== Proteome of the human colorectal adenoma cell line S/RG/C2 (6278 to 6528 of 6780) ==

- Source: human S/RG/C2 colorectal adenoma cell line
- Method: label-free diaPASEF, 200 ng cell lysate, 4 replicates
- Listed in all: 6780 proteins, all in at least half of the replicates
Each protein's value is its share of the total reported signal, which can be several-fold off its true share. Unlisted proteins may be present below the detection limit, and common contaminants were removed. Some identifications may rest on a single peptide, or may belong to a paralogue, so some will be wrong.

Rank	Symbol	Description	Share (ppm)
6278	CLEC3B	Tetranectin	4.9
6279	JAG2	Protein jagged-2	4.9
6280	ZMIZ2	Zinc finger MIZ domain-containing protein 2	4.9
6281	RBM34	RNA-binding protein 34	4.9
6282	ARIH2	E3 ubiquitin-protein ligase ARIH2	4.9
6283	NARF	Nuclear prelamin A recognition factor	4.9
6284	CYB5R4	Cytochrome b5 reductase 4	4.9
6285	HOXB9	Homeobox protein Hox-B9	4.9
6286	SMARCAD1	SWI/SNF-related matrix-associated actin-dependent regulator of chromatin subfamily A containing DEAD/H box 1	4.9
6287	NKAPD1	Uncharacterized protein NKAPD1	4.9
6288	SLC5A3	Sodium/myo-inositol cotransporter	4.9
6289	PNPLA4	Patatin-like phospholipase domain-containing protein 4	4.9
6290	SERPINB8	Serpin B8	4.9
6291	MED13	Mediator of RNA polymerase II transcription subunit 13	4.9
6292	LIMK2	LIM domain kinase 2	4.9
6293	MSX2	Homeobox protein MSX-2	4.9
6294	FAM241B	Protein FAM241B	4.9
6295	MARF1	Meiosis regulator and mRNA stability factor 1	4.8
6296	ELOF1	Transcription elongation factor 1 homolog	4.8
6297	AKIRIN1	Akirin-1	4.8
6298	BCOR	BCL-6 corepressor	4.8
6299	PET117	Protein PET117 homolog, mitochondrial	4.8
6300	SRCAP	Helicase SRCAP	4.8
6301	RBMS2	RNA-binding motif, single-stranded-interacting protein 2	4.8
6302	EEIG1	Early estrogen-induced gene 1 protein	4.8
6303	TRIM31	E3 ubiquitin-protein ligase TRIM31	4.8
6304	TANC2	Protein TANC2	4.8
6305	GPATCH2	G patch domain-containing protein 2	4.8
6306	RBMS1	RNA-binding motif, single-stranded-interacting protein 1	4.8
6307	METTL17	Ribosome assembly protein METTL17, mitochondrial	4.8
6308	PLA2G12A	Group XIIA secretory phospholipase A2	4.8
6309	SLC9A2	Sodium/hydrogen exchanger 2	4.8
6310	DAB1	Disabled homolog 1	4.8
6311	DTNB	Dystrobrevin beta	4.8
6312	MEF2A	Myocyte-specific enhancer factor 2A	4.8
6313	ANKRD40	Ankyrin repeat domain-containing protein 40	4.8
6314	TRMT61B	tRNA (adenine(58)-N(1))-methyltransferase, mitochondrial	4.7
6315	RNF168	E3 ubiquitin-protein ligase RNF168	4.7
6316	DDX60	Probable ATP-dependent RNA helicase DDX60	4.7
6317	GOLGA7B	Golgin subfamily A member 7B	4.7
6318	ABL1	Tyrosine-protein kinase ABL1	4.7
6319	ST7	Suppressor of tumorigenicity 7 protein	4.7
6320	TBCEL	Tubulin-specific chaperone cofactor E-like protein	4.7
6321	TBC1D15	TBC1 domain family member 15	4.7
6322	CAB39L	Calcium-binding protein 39-like	4.7
6323	BMS1	Ribosome biogenesis protein BMS1 homolog	4.7
6324	ALDH3A1	Aldehyde dehydrogenase, dimeric NADP-preferring	4.7
6325	DVL2	Segment polarity protein dishevelled homolog DVL-2	4.7
6326	AKR1C2	Aldo-keto reductase family 1 member C2	4.7
6327	PIAS1/PIAS2	E3 SUMO-protein ligase PIAS1	4.7
6328	MBNL2	Muscleblind-like protein 2	4.7
6329	BLVRA	Biliverdin reductase A	4.7
6330	CNNM2	Metal transporter CNNM2	4.7
6331	HECTD1	E3 ubiquitin-protein ligase HECTD1	4.6
6332	EYA3	Protein phosphatase EYA3	4.6
6333	PTPMT1	Phosphatidylglycerophosphatase and protein-tyrosine phosphatase 1	4.6
6334	TRMT44	Probable tRNA (uracil-O(2)-)-methyltransferase	4.6
6335	CHD1L	Chromodomain-helicase-DNA-binding protein 1-like	4.6
6336	ADAM7	Disintegrin and metalloproteinase domain-containing protein 7	4.6
6337	PUS7L	Pseudouridylate synthase PUS7L	4.6
6338	PBLD	Phenazine biosynthesis-like domain-containing protein	4.6
6339	CHPF2	Chondroitin sulfate glucuronyltransferase	4.6
6340	CASKIN2	Caskin-2	4.6
6341	CSTF3	Cleavage stimulation factor subunit 3	4.6
6342	PLPP2	Phospholipid phosphatase 2	4.5
6343	OLFML2B	Olfactomedin-like protein 2B	4.5
6344	BTAF1	TATA-binding protein-associated factor 172	4.5
6345	POLRMT	DNA-directed RNA polymerase, mitochondrial	4.5
6346	PBX1	Pre-B-cell leukemia transcription factor 1	4.5
6347	RPP40	Ribonuclease P protein subunit p40	4.5
6348	DLG5	Disks large homolog 5	4.5
6349	TRAPPC5	Trafficking protein particle complex subunit 5	4.5
6350	MACIR	Macrophage immunometabolism regulator	4.5
6351	TEF	Thyrotroph embryonic factor	4.5
6352	MYPN	Myopalladin	4.5
6353	TAGLN3	Transgelin-3	4.5
6354	CREB3	Cyclic AMP-responsive element-binding protein 3	4.5
6355	PXK	PX domain-containing protein kinase-like protein	4.5
6356	PNO1	RNA-binding protein PNO1	4.4
6357	MARK1	Serine/threonine-protein kinase MARK1	4.4
6358	LONP2	Lon protease homolog 2, peroxisomal	4.4
6359	MSL3	MSL complex subunit 3	4.4
6360	COMMD7	COMM domain-containing protein 7	4.4
6361	KIFC1	Kinesin-like protein KIFC1	4.4
6362	ZSCAN21	Zinc finger and SCAN domain-containing protein 21	4.4
6363	S100PBP	S100P-binding protein	4.4
6364	CDK4	Cyclin-dependent kinase 4	4.4
6365	TRPT1	tRNA 2'-phosphotransferase 1	4.4
6366	TRMT11	tRNA (guanine(10)-N(2))-methyltransferase TRMT11	4.4
6367	MCOLN1	Mucolipin-1	4.4
6368	HFE	Hereditary hemochromatosis protein	4.4
6369	NF1	Neurofibromin	4.4
6370	TMEM44	Transmembrane protein 44	4.4
6371	PCSK9	Proprotein convertase subtilisin/kexin type 9	4.3
6372	IRF9	Interferon regulatory factor 9	4.3
6373	PMAIP1	Phorbol-12-myristate-13-acetate-induced protein 1	4.3
6374	SWI5	DNA repair protein SWI5 homolog	4.3
6375	NPAT	Protein NPAT	4.3
6376	SPRED2	Sprouty-related, EVH1 domain-containing protein 2	4.3
6377	ARFGEF3	Brefeldin A-inhibited guanine nucleotide-exchange protein 3	4.3
6378	ACAP2	Arf-GAP with coiled-coil, ANK repeat and PH domain-containing protein 2	4.3
6379	USP1	Ubiquitin carboxyl-terminal hydrolase 1	4.3
6380	SMUG1	Single-strand selective monofunctional uracil DNA glycosylase	4.3
6381	THOC5	THO complex subunit 5	4.3
6382	TNK2	Activated CDC42 kinase 1	4.3
6383	TADA3	Transcriptional adapter 3	4.2
6384	NCAPG	Condensin complex subunit 3	4.2
6385	ITPKA	Inositol-trisphosphate 3-kinase A	4.2
6386	KCNK6	Potassium channel subfamily K member 6	4.2
6387	FAM118A	Protein FAM118A	4.2
6388	MORN2	MORN repeat-containing protein 2	4.2
6389	KCTD17	BTB/POZ domain-containing protein KCTD17	4.2
6390	ATP6V0A2	V-type proton ATPase 116 kDa subunit a 2	4.2
6391	PSTPIP2	Proline-serine-threonine phosphatase-interacting protein 2	4.2
6392	SAC3D1	SAC3 domain-containing protein 1	4.2
6393	RNF11	RING finger protein 11	4.2
6394	LENG9	Leukocyte receptor cluster member 9	4.2
6395	AURKB	Aurora kinase B	4.2
6396	TMEM219	Insulin-like growth factor-binding protein 3 receptor	4.2
6397	AURKA	Aurora kinase A	4.2
6398	UGT2B17	UDP-glucuronosyltransferase 2B17	4.2
6399	MED19	Mediator of RNA polymerase II transcription subunit 19	4.2
6400	PARP9	Protein mono-ADP-ribosyltransferase PARP9	4.2
6401	ETV4	ETS translocation variant 4	4.2
6402	SNAPC2	snRNA-activating protein complex subunit 2	4.2
6403	ZNF587B	Zinc finger protein 587B	4.1
6404	CD109	CD109 antigen	4.1
6405	FAM83D	Protein FAM83D	4.1
6406	FERMT2	Fermitin family homolog 2	4.1
6407	PLEKHJ1	Pleckstrin homology domain-containing family J member 1	4.1
6408	TARBP1	tRNA (guanosine(18)-2'-O)-methyltransferase TARBP1	4.1
6409	CALD1	Caldesmon	4.1
6410	ETFRF1	Electron transfer flavoprotein regulatory factor 1	4.1
6411	TNPO2	Transportin-2	4.1
6412	AIF1L	Allograft inflammatory factor 1-like	4.1
6413	IKBIP	Inhibitor of nuclear factor kappa-B kinase-interacting protein	4.1
6414	CUL4B	Cullin-4B	4.1
6415	GPSM2	G-protein-signaling modulator 2	4.1
6416	CPEB4	Cytoplasmic polyadenylation element-binding protein 4	4.1
6417	PALM3	Paralemmin-3	4.1
6418	MAML2	Mastermind-like protein 2	4.1
6419	UNC13A	Protein unc-13 homolog A	4.1
6420	ARNT	Aryl hydrocarbon receptor nuclear translocator	4.1
6421	PDCL	Phosducin-like protein	4.1
6422	BRCA1	Breast cancer type 1 susceptibility protein	4.1
6423	GTF3C6	General transcription factor 3C polypeptide 6	4.1
6424	URB1	Nucleolar pre-ribosomal-associated protein 1	4.1
6425	DEF6	Differentially expressed in FDCP 6 homolog	4.1
6426	AMOTL1	Angiomotin-like protein 1	4.1
6427	DEFA6	Defensin-6	4.1
6428	CLASP1	CLIP-associating protein 1	4
6429	LRRC37A2/LRRC37A/LRRC37A3	Leucine-rich repeat-containing protein 37A2	4
6430	C2orf69	Mitochondrial protein C2orf69	4
6431	TPCN1	Two pore channel protein 1	4
6432	TMUB2	Transmembrane and ubiquitin-like domain-containing protein 2	4
6433	CLDN2	Claudin-2	4
6434	SEMA4C	Semaphorin-4C	4
6435	ACVR1B	Activin receptor type-1B	4
6436	PMEPA1	Protein TMEPAI	3.9
6437	XPC	DNA repair protein complementing XP-C cells	3.9
6438	RRP36	Ribosomal RNA processing protein 36 homolog	3.9
6439	IVNS1ABP	Influenza virus NS1A-binding protein	3.9
6440	NT5C3B	7-methylguanosine phosphate-specific 5'-nucleotidase	3.9
6441	ARMH3	Armadillo-like helical domain-containing protein 3	3.9
6442	CDK7	Cyclin-dependent kinase 7	3.9
6443	MTFR2	Mitochondrial fission regulator 2	3.9
6444	PACSIN3	Protein kinase C and casein kinase substrate in neurons protein 3	3.9
6445	BMP4	Bone morphogenetic protein 4	3.9
6446	AFAP1	Actin filament-associated protein 1	3.9
6447	IKZF5	Zinc finger protein Pegasus	3.9
6448	PRMT3	Protein arginine N-methyltransferase 3	3.9
6449	NRIP1	Nuclear receptor-interacting protein 1	3.9
6450	NEDD9	Enhancer of filamentation 1	3.9
6451	SCEL	Sciellin	3.9
6452	VIPAS39	Spermatogenesis-defective protein 39 homolog	3.9
6453	AGTRAP	Type-1 angiotensin II receptor-associated protein	3.8
6454	CAMKK2	Calcium/calmodulin-dependent protein kinase kinase 2	3.8
6455	EHBP1	EH domain-binding protein 1	3.8
6456	LMCD1	LIM and cysteine-rich domains protein 1	3.8
6457	CLDN7	Claudin-7	3.8
6458	CBARP	Voltage-dependent calcium channel beta subunit-associated regulatory protein	3.8
6459	CITED2	Cbp/p300-interacting transactivator 2	3.8
6460	GLCCI1	Glucocorticoid-induced transcript 1 protein	3.8
6461	ZNF738	Zinc finger protein 738	3.8
6462	C9orf85	Uncharacterized protein C9orf85	3.8
6463	PAH	Phenylalanine-4-hydroxylase	3.8
6464	GSTM4	Glutathione S-transferase Mu 4	3.7
6465	CDC16	Cell division cycle protein 16 homolog	3.7
6466	SNRNP48	U11/U12 small nuclear ribonucleoprotein 48 kDa protein	3.7
6467	NOC3L	Nucleolar complex protein 3 homolog	3.7
6468	PI4KB	Phosphatidylinositol 4-kinase beta	3.7
6469	CDC42EP3	Cdc42 effector protein 3	3.7
6470	TATDN3	Deoxyribonuclease TATDN3	3.7
6471	GPSM1	G-protein-signaling modulator 1	3.7
6472	ADIPOR1	Adiponectin receptor protein 1	3.7
6473	ABI2	Abl interactor 2	3.7
6474	PSRC1	Proline/serine-rich coiled-coil protein 1	3.7
6475	SKIL	Ski-like protein	3.7
6476	ZDHHC12	Palmitoyltransferase ZDHHC12	3.7
6477	AP4S1	AP-4 complex subunit sigma-1	3.7
6478	ZSCAN25	Zinc finger and SCAN domain-containing protein 25	3.7
6479	HMX3	Homeobox protein HMX3	3.7
6480	PXDN	Peroxidasin homolog	3.6
6481	NRP2	Neuropilin-2	3.6
6482	PHF12	PHD finger protein 12	3.6
6483	RIOK2	Serine/threonine-protein kinase RIO2	3.6
6484	SPHK2	Sphingosine kinase 2	3.6
6485	SSX2IP	Afadin- and alpha-actinin-binding protein	3.6
6486	NLRX1	NLR family member X1	3.6
6487	EML3	Echinoderm microtubule-associated protein-like 3	3.6
6488	PAXIP1	PAX-interacting protein 1	3.6
6489	RFX2	Regulatory factor X2	3.6
6490	ACAP3	Arf-GAP with coiled-coil, ANK repeat and PH domain-containing protein 3	3.6
6491	EIF4E2	Eukaryotic translation initiation factor 4E type 2	3.6
6492	UBE2W	Ubiquitin-conjugating enzyme E2 W	3.6
6493	RPL22L1	Ribosomal protein eL22-like	3.6
6494	NLE1	Notchless protein homolog 1	3.6
6495	ENPP5	Ectonucleotide pyrophosphatase/phosphodiesterase family member 5	3.5
6496	MED12	Mediator of RNA polymerase II transcription subunit 12	3.5
6497	TNRC6A	Trinucleotide repeat-containing gene 6A protein	3.5
6498	DHX57	Putative ATP-dependent RNA helicase DHX57	3.5
6499	ORC4	Origin recognition complex subunit 4	3.5
6500	INTS4	Integrator complex subunit 4	3.5
6501	AFAP1L2	Actin filament-associated protein 1-like 2	3.5
6502	MUC2	Mucin-2	3.5
6503	SIPA1L2	Signal-induced proliferation-associated 1-like protein 2	3.5
6504	AKNA	Microtubule organization protein AKNA	3.5
6505	SMIM13	Small integral membrane protein 13	3.5
6506	MOV10	Helicase MOV-10	3.5
6507	HPS4	BLOC-3 complex member HPS4	3.4
6508	GNG4	Guanine nucleotide-binding protein G(I)/G(S)/G(O) subunit gamma-4	3.4
6509	ARL14EP	ARL14 effector protein	3.4
6510	DHX37	Probable ATP-dependent RNA helicase DHX37	3.4
6511	VPS41	Vacuolar protein sorting-associated protein 41 homolog	3.4
6512	NCAPH2	Condensin-2 complex subunit H2	3.4
6513	NHS	Actin remodeling regulator NHS	3.4
6514	UBALD2	UBA-like domain-containing protein 2	3.4
6515	DPH3	Diphthamide biosynthesis protein 3	3.4
6516	ZMYM5	Zinc finger MYM-type protein 5	3.4
6517	USP16	Ubiquitin carboxyl-terminal hydrolase 16	3.4
6518	ADM	Pro-adrenomedullin	3.4
6519	FSTL3	Follistatin-related protein 3	3.3
6520	ZFP3	Zinc finger protein 3 homolog	3.3
6521	ADGRL1	Adhesion G protein-coupled receptor L1	3.3
6522	RCCD1	RCC1 domain-containing protein 1	3.3
6523	ERI1	3'-5' exoribonuclease 1	3.3
6524	RMC1	Regulator of MON1-CCZ1 complex	3.3
6525	HMG20B	SWI/SNF-related matrix-associated actin-dependent regulator of chromatin subfamily E member 1-related	3.3
6526	PPP1R12B	Protein phosphatase 1 regulatory subunit 12B	3.3
6527	SNX8	Sorting nexin-8	3.3
6528	INPP4B	Inositol polyphosphate 4-phosphatase type II	3.3